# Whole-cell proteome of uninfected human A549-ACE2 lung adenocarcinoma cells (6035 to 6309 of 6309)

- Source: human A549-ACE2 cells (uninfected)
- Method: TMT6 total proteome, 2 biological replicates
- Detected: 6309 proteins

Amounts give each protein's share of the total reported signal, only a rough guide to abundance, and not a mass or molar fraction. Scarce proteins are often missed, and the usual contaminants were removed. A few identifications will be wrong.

| gene name | description | share (ppm) |
| --- | --- | --- |
| POC5 | Centrosomal protein POC5 | 6.2 |
| PAN2 | PAN2-PAN3 deadenylation complex catalytic subunit PAN2 | 6.2 |
| DCUN1D3 | DCN1-like protein 3 | 6.2 |
| KANSL2 | KAT8 regulatory NSL complex subunit 2 | 6.2 |
| OSMR | Oncostatin-M-specific receptor subunit beta | 6.2 |
| ZNF629 | Zinc finger protein 629 | 6.1 |
| ARL14EP | ARL14 effector protein | 6.1 |
| TMEM120B | Transmembrane protein 120B | 6.1 |
| FHIP1B | FHF complex subunit HOOK-interacting protein 1B | 6.1 |
| SP3 | Transcription factor Sp3 | 6 |
| PSMG3 | Proteasome assembly chaperone 3 | 6 |
| KDELR1 | ER lumen protein-retaining receptor 1 | 6 |
| TSC22D2 | TSC22 domain family protein 2 | 6 |
| APLP1 | Amyloid-like protein 1 | 6 |
| NUDT15 | Nucleotide triphosphate diphosphatase NUDT15 | 6 |
| SERPINE1 | Plasminogen activator inhibitor 1 | 5.9 |
| TAF1B | TATA box-binding protein-associated factor RNA polymerase I subunit B | 5.9 |
| SLC25A46 | Mitochondrial outer membrane protein SLC25A46 | 5.9 |
| CFAP418 | Cilia- and flagella-associated protein 418 | 5.9 |
| MTMR3 | Phosphatidylinositol-3-phosphate phosphatase | 5.9 |
| ASF1A | Histone chaperone ASF1A | 5.9 |
| MARF1 | Meiosis regulator and mRNA stability factor 1 | 5.9 |
| COPS8 | COP9 signalosome complex subunit 8 | 5.9 |
| CA13 | Carbonic anhydrase 13 | 5.9 |
| ARID4A | AT-rich interactive domain-containing protein 4A | 5.8 |
| SNAPIN | SNARE-associated protein Snapin | 5.8 |
| PLEKHF1 | Pleckstrin homology domain-containing family F member 1 | 5.8 |
| MORC4 | MORC family CW-type zinc finger protein 4 | 5.8 |
| CEP89 | Centrosomal protein of 89 kDa | 5.7 |
| PPP1R37 | Protein phosphatase 1 regulatory subunit 37 | 5.7 |
| LRRC1 | Leucine-rich repeat-containing protein 1 | 5.7 |
| ERF | ETS domain-containing transcription factor ERF | 5.7 |
| MTO1 | Protein MTO1 homolog, mitochondrial | 5.6 |
| ERICH1 | Glutamate-rich protein 1 | 5.6 |
| YOD1 | Ubiquitin thioesterase OTU1 | 5.6 |
| SLC26A6 | Solute carrier family 26 member 6 | 5.6 |
| PUSL1 | tRNA pseudouridine synthase-like 1 | 5.6 |
| TRIM11 | E3 ubiquitin-protein ligase TRIM11 | 5.6 |
| THBS1 | Thrombospondin-1 | 5.5 |
| EMC6 | ER membrane protein complex subunit 6 | 5.5 |
| PWWP2A | PWWP domain-containing protein 2A | 5.5 |
| AGO3 | Protein argonaute-3 | 5.5 |
| WASF1 | Wiskott-Aldrich syndrome protein family member 1 | 5.5 |
| CMTM6 | CKLF-like MARVEL transmembrane domain-containing protein 6 | 5.5 |
| ZFYVE27 | Protrudin | 5.4 |
| RTKN | Rhotekin | 5.4 |
| RBM4 | RNA-binding protein 4 | 5.4 |
| PPP2R2D | Serine/threonine-protein phosphatase 2A 55 kDa regulatory subunit B delta isoform | 5.4 |
| ANKRD13A | Ankyrin repeat domain-containing protein 13A | 5.4 |
| LRP10 | Low-density lipoprotein receptor-related protein 10 | 5.3 |
| RUSC1 | AP-4 complex accessory subunit RUSC1 | 5.3 |
| MAGI1 | Membrane-associated guanylate kinase, WW and PDZ domain-containing protein 1 | 5.3 |
| FANCG | Fanconi anemia group G protein | 5.3 |
| IBA57 | Iron-sulfur cluster assembly factor IBA57, mitochondrial | 5.3 |
| CCNL1 | Cyclin-L1 | 5.3 |
| RND3 | Rho-related GTP-binding protein RhoE | 5.3 |
| WDR83 | WD repeat domain-containing protein 83 | 5.3 |
| KIF3C | Kinesin-like protein | 5.3 |
| ENTPD5 | Ectonucleoside triphosphate diphosphohydrolase 5 | 5.3 |
| TRIM31 | E3 ubiquitin-protein ligase TRIM31 | 5.3 |
| NRIP1 | Nuclear receptor-interacting protein 1 | 5.2 |
| EPB41L4A | Band 4.1-like protein 4A | 5.2 |
| MFSD8 | Major facilitator superfamily domain-containing protein 8 | 5.2 |
| TNFRSF1A | Tumor necrosis factor receptor superfamily member 1A | 5.2 |
| TGS1 | Trimethylguanosine synthase | 5.1 |
| SLC41A3 | Solute carrier family 41 member 3 | 5.1 |
| YBEY | Endoribonuclease YbeY | 5.1 |
| HAO1 | 2-Hydroxyacid oxidase 1 | 5.1 |
| TGFBR1 | Receptor protein serine/threonine kinase | 5.1 |
| GRB14 | Growth factor receptor-bound protein 14 | 5 |
| TRIM41 | E3 ubiquitin-protein ligase TRIM41 | 5 |
| DOCK2 | Dedicator of cytokinesis protein 2 | 5 |
| GINS2 | DNA replication complex GINS protein PSF2 | 5 |
| KBTBD6 | Kelch repeat and BTB domain-containing protein 6 | 5 |
| IFT46 | Intraflagellar transport protein 46 homolog | 4.9 |
| GTPBP6 | Putative GTP-binding protein 6 | 4.9 |
| ANKRD26 | Ankyrin repeat domain-containing protein 26 | 4.9 |
| ATG4C | Cysteine protease ATG4C | 4.9 |
| VPS8 | Vacuolar protein sorting-associated protein 8 homolog | 4.9 |
| SLC20A2 | Sodium-dependent phosphate transporter 2 | 4.9 |
| RNF149 | E3 ubiquitin-protein ligase RNF149 | 4.9 |
| COL12A1 | Collagen alpha-1(XII) chain | 4.9 |
| MYO1A | Unconventional myosin-Ia | 4.8 |
| ITPRIPL2 | Inositol 1,4,5-trisphosphate receptor-interacting protein-like 2 | 4.8 |
| SLC31A1 | High affinity copper uptake protein 1 | 4.8 |
| SPINDOC | Spindlin interactor and repressor of chromatin-binding protein | 4.8 |
| SNX29 | Sorting nexin-29 | 4.8 |
| PLEKHJ1 | Pleckstrin homology domain-containing family J member 1 | 4.7 |
| CLUAP1 | Clusterin associated protein 1, isoform CRA_a | 4.7 |
| GLRX5 | Glutaredoxin-related protein 5, mitochondrial | 4.7 |
| CEP192 | Centrosomal protein of 192 kDa | 4.7 |
| PDP1 | [Pyruvate dehydrogenase [acetyl-transferring]]-phosphatase 1, mitochondrial | 4.7 |
| PMF1 | Polyamine-modulated factor 1 | 4.7 |
| MYO9A | Unconventional myosin-IXa | 4.6 |
| SMG7 | Protein SMG7 | 4.6 |
| DNAL1 | Dynein light chain 1, axonemal | 4.6 |
| DKK2 | Dickkopf-related protein 2 | 4.6 |
| SELENON | Selenoprotein N | 4.5 |
| BTN2A1 | Butyrophilin subfamily 2 member A1 | 4.5 |
| SH2D3A | SH2 domain-containing protein 3A | 4.5 |
| SDC4 | Syndecan-4 | 4.5 |
| DEPDC5 | GATOR complex protein DEPDC5 | 4.5 |
| UNC119 | Protein unc-119 homolog A | 4.5 |
| C16orf72 | UPF0472 protein C16orf72 | 4.5 |
| TARS3 | Threonine--tRNA ligase 2, cytoplasmic | 4.5 |
| MTFR2 | Mitochondrial fission regulator 2 | 4.5 |
| GPR39 | G-protein coupled receptor 39 | 4.5 |
| PPP6R2 | Serine/threonine-protein phosphatase 6 regulatory subunit 2 | 4.5 |
| STS | Steryl-sulfatase | 4.4 |
| ITPR1 | Inositol 1,4,5-trisphosphate receptor type 1 | 4.4 |
| ESCO2 | N-acetyltransferase ESCO2 | 4.4 |
| RBPJ | Recombining-binding protein suppressor of hairless | 4.4 |
| POLK | DNA polymerase kappa | 4.4 |
| CABIN1 | Calcineurin-binding protein cabin-1 | 4.4 |
| MAN2A2 | Alpha-mannosidase | 4.4 |
| TAF11 | Transcription initiation factor TFIID subunit 11 | 4.4 |
| GLI2 | Zinc finger protein GLI2 | 4.4 |
| B4GALNT1 | Beta-1,4 N-acetylgalactosaminyltransferase 1 | 4.4 |
| DYNC2H1 | Cytoplasmic dynein 2 heavy chain 1 | 4.4 |
| PATZ1 | POZ-, AT hook-, and zinc finger-containing protein 1 | 4.3 |
| LARP6 | La-related protein 6 | 4.3 |
| TTPAL | Alpha-tocopherol transfer protein-like | 4.3 |
| RNPC3 | RNA-binding region-containing protein 3 | 4.2 |
| XRCC3 | DNA repair protein XRCC3 | 4.2 |
| ZNF639 | Zinc finger protein 639 | 4.2 |
| SRR | Serine racemase | 4.2 |
| WDR37 | WD repeat-containing protein 37 | 4.2 |
| SP110 | SP110 nuclear body protein, isoform CRA_b | 4.2 |
| SBF2 | Myotubularin-related protein 13 | 4.2 |
| CCDC61 | Centrosomal protein CCDC61 | 4.2 |
| FBXW8 | F-box/WD repeat-containing protein 8 | 4.2 |
| HOMER1 | HOMER1F | 4.2 |
| ZNF280C | Zinc finger protein 280C | 4.2 |
| RAF1 | RAF proto-oncogene serine/threonine-protein kinase | 4.2 |
| LYZ | 1,4-beta-N-acetylmuramidase C | 4.2 |
| C2orf76 | UPF0538 protein C2orf76 | 4.1 |
| TMEM161B | Transmembrane protein 161B | 4.1 |
| ZNF526 | Zinc finger protein 526 | 4.1 |
| FA2H | Fatty acid 2-hydroxylase | 4 |
| SNAPC4 | snRNA-activating protein complex subunit 4 | 4 |
| ZCRB1 | Zinc finger CCHC-type and RNA-binding motif-containing protein 1 | 4 |
| BCOR | BCL-6 corepressor | 4 |
| RNASEL | 2-5A-dependent ribonuclease | 4 |
| TBC1D8B | TBC1 domain family member 8B | 3.9 |
| CENPN | Centromere protein N | 3.9 |
| DDX60L | Probable ATP-dependent RNA helicase DDX60-like | 3.9 |
| NEK4 | Serine/threonine-protein kinase Nek4 | 3.9 |
| LRRC8C | Volume-regulated anion channel subunit LRRC8C | 3.8 |
| FHL1 | Four and a half LIM domains protein 1 | 3.8 |
| GRAMD1C | Protein Aster-C | 3.8 |
| CHST3 | Carbohydrate sulfotransferase 3 | 3.8 |
| MYO1D | Unconventional myosin-Id | 3.8 |
| MLST8 | G protein beta subunit-like | 3.8 |
| EPPK1 | Epiplakin | 3.7 |
| CDAN1 | Codanin-1 | 3.7 |
| SLC39A1 | Zinc transporter ZIP1 | 3.7 |
| NOTCH2 | Neurogenic locus notch homolog protein 2 | 3.7 |
| DFFB | DNA fragmentation factor subunit beta | 3.6 |
| FCSK | L-fucose kinase | 3.6 |
| TRMT2B | tRNA (uracil-5-)-methyltransferase homolog B | 3.6 |
| SMPD2 | Sphingomyelin phosphodiesterase 2 | 3.6 |
| PRR5 | Proline-rich protein 5 | 3.6 |
| UBN2 | Ubinuclein-2 | 3.6 |
| TUBA8 | Tubulin alpha chain | 3.6 |
| CEP152 | Centrosomal protein of 152 kDa | 3.6 |
| SYTL5 | Synaptotagmin-like protein 5 | 3.5 |
| COL7A1 | Collagen alpha-1(VII) chain | 3.5 |
| GLRX2 | Glutaredoxin-2, mitochondrial | 3.5 |
| BRIP1 | Fanconi anemia group J protein | 3.5 |
| CLSTN1 | Calsyntenin-1 | 3.5 |
| HYPK | Huntingtin-interacting protein K | 3.5 |
| CLGN | Calmegin | 3.5 |
| NUDT12 | NAD-capped RNA hydrolase NUDT12 | 3.4 |
| LPIN3 | Phosphatidate phosphatase LPIN3 | 3.4 |
| FRMD3 | FERM domain-containing protein 3 | 3.4 |
| CCDC92 | Coiled-coil domain-containing protein 92 | 3.4 |
| ISG15 | Ubiquitin-like protein ISG15 | 3.4 |
| SEMA4B | Semaphorin-4B | 3.4 |
| TSEN15 | tRNA-splicing endonuclease subunit Sen15 | 3.4 |
| MTF2 | Metal-response element-binding transcription factor 2 | 3.4 |
| SENP6 | Sentrin-specific protease 6 | 3.4 |
| USP6NL | USP6 N-terminal-like protein | 3.3 |
| ZNF511 | Zinc finger protein 511 | 3.3 |
| AMBRA1 | Activating molecule in BECN1-regulated autophagy protein 1 | 3.3 |
| BBS4 | BBSome complex member BBS4 | 3.3 |
| STK25 | Serine/threonine-protein kinase 25 | 3.3 |
| SOS2 | Son of sevenless homolog 2 | 3.3 |
| PKNOX1 | Homeobox protein PKNOX1 | 3.3 |
| IQCJ-SCHIP1 | IQCJ-SCHIP1 readthrough transcript protein | 3.3 |
| XPO6 | Exportin-6 | 3.3 |
| PPTC7 | Protein phosphatase PTC7 homolog | 3.3 |
| NAT14 | N-acetyltransferase 14 | 3.2 |
| CNTROB | Centrobin | 3.2 |
| MGAT4B | Alpha-1,3-mannosyl-glycoprotein 4-beta-N-acetylglucosaminyltransferase B | 3.2 |
| DIP2A | Disco-interacting protein 2 homolog A | 3.2 |
| DCP1B | mRNA-decapping enzyme 1B | 3.2 |
| SGO2 | Shugoshin 2 | 3.2 |
| LRP5 | Low-density lipoprotein receptor-related protein 5 | 3.1 |
| MTFR1L | Mitochondrial fission regulator 1-like | 3.1 |
| POM121C | Nuclear envelope pore membrane protein POM 121C | 3.1 |
| TRAF3 | TNF receptor-associated factor | 3.1 |
| RPGR | X-linked retinitis pigmentosa GTPase regulator | 3.1 |
| ARFGEF3 | Brefeldin A-inhibited guanine nucleotide-exchange protein 3 | 3 |
| CTIF | CBP80/20-dependent translation initiation factor | 3 |
| DAAM1 | Disheveled-associated activator of morphogenesis 1 | 3 |
| GBA2 | Non-lysosomal glucosylceramidase | 2.9 |
| DNAJC16 | DnaJ homolog subfamily C member 16 | 2.9 |
| SARM1 | NAD(+) hydrolase SARM1 | 2.9 |
| PTK7 | Inactive tyrosine-protein kinase 7 | 2.9 |
| UBQLN2 | Ubiquilin-2 | 2.9 |
| LRRC69 | Leucine-rich repeat-containing protein 69 | 2.8 |
| ARHGAP39 | Rho GTPase-activating protein 39 | 2.8 |
| CCM2 | Cerebral cavernous malformations 2 protein | 2.8 |
| JMJD4 | 2-oxoglutarate and iron-dependent oxygenase JMJD4 | 2.8 |
| MYL6B | Myosin light chain 6B | 2.8 |
| PAPPA | Pappalysin-1 | 2.8 |
| SPIDR | DNA repair-scaffolding protein | 2.8 |
| SCAP | Sterol regulatory element-binding protein cleavage-activating protein | 2.7 |
| LETMD1 | LETM1 domain-containing protein 1 | 2.7 |
| KLHL42 | Kelch-like protein 42 | 2.6 |
| PLEKHM2 | Pleckstrin homology domain-containing family M member 2 | 2.6 |
| TUBA1B | Tubulin alpha-1B chain | 2.6 |
| COL5A2 | Collagen alpha-2(V) chain | 2.6 |
| RNF135 | E3 ubiquitin-protein ligase RNF135 | 2.5 |
| PSD3 | PH and SEC7 domain-containing protein 3 | 2.5 |
| TRAPPC2 | Trafficking protein particle complex subunit 2 | 2.5 |
| ARL5B | ADP-ribosylation factor-like protein 5B | 2.5 |
| MEX3C | RNA-binding E3 ubiquitin-protein ligase MEX3C | 2.5 |
| KATNIP | Katanin-interacting protein | 2.5 |
| MED13 | Mediator of RNA polymerase II transcription subunit 13 | 2.5 |
| ANTKMT | Adenine nucleotide translocase lysine N-methyltransferase | 2.4 |
| CD99 | CD99 antigen | 2.4 |
| ALPK2 | Alpha-protein kinase 2 | 2.4 |
| GTSE1 | G2 and S phase-expressed protein 1 | 2.4 |
| DVL1 | Segment polarity protein dishevelled homolog DVL-1 | 2.3 |
| ORMDL2 | ORM1-like protein 2 | 2.3 |
| CDCA5 | Sororin | 2.3 |
| DNM3 | Dynamin-3 | 2.3 |
| CYP4F12 | Cytochrome P450 4F12 | 2.3 |
| CCNL2 | Cyclin-L2 | 2.3 |
| ZNF444 | Zinc finger protein 444 | 2.2 |
| PKN3 | Serine/threonine-protein kinase N3 | 2.2 |
| ZNF574 | Zinc finger protein 574 | 2.2 |
| PPP1R16A | Protein phosphatase 1 regulatory subunit 16A | 2.1 |
| SMOC1 | SPARC-related modular calcium-binding protein 1 | 2.1 |
| KDM5B | [Histone H3]-trimethyl-L-lysine(4) demethylase | 2.1 |
| GAB1 | GRB2-associated-binding protein 1 | 2.1 |
| PSMB8 | Proteasome subunit beta type-8 | 2 |
| HECW2 | HECT-type E3 ubiquitin transferase | 2 |
| ZNF865 | Zinc finger protein 865 | 2 |
| NHSL1 | NHS-like protein 1 | 2 |
| TTC28 | Tetratricopeptide repeat protein 28 | 2 |
| INAVA | Innate immunity activator protein | 2 |
| PPP1R14B | Protein phosphatase 1 regulatory subunit 14B | 1.9 |
| C12orf4 | Protein C12orf4 | 1.9 |
| ARV1 | Protein ARV1 | 1.9 |
| DNAJC25 | DnaJ homolog subfamily C member 25 | 1.8 |
| GCA | Grancalcin | 1.7 |
| CBLB | E3 ubiquitin-protein ligase CBL | 1.7 |
| REEP6 | Receptor expression-enhancing protein 6 | 1.7 |
| SH3RF1 | E3 ubiquitin-protein ligase SH3RF1 | 1.6 |
| PLCB1 | 1-phosphatidylinositol 4,5-bisphosphate phosphodiesterase | 1.6 |
| PASK | PAS domain-containing serine/threonine-protein kinase | 1.6 |
| USP37 | Ubiquitin carboxyl-terminal hydrolase 37 | 1.6 |
| MPHOSPH9 | M-phase phosphoprotein 9 | 1.5 |
| INSR | Insulin receptor | 1.5 |
| NOTCH1 | Neurogenic locus notch homolog protein 1 | 1.4 |
| NEDD9 | Enhancer of filamentation 1 | 1.4 |
| AHDC1 | Transcription factor Gibbin | 1.4 |
| LRRC14 | Leucine-rich repeat-containing protein 14 | 1.4 |
| TTC9 | Tetratricopeptide repeat protein 9A | 1.2 |
| SMDT1 | Essential MCU regulator, mitochondrial | 1.1 |
| ORMDL3 | ORM1-like protein 3 | 1.1 |
| BRD9 | Bromodomain-containing protein 9 | 0.97 |
| UBAP1 | Ubiquitin-associated protein 1 | 0.71 |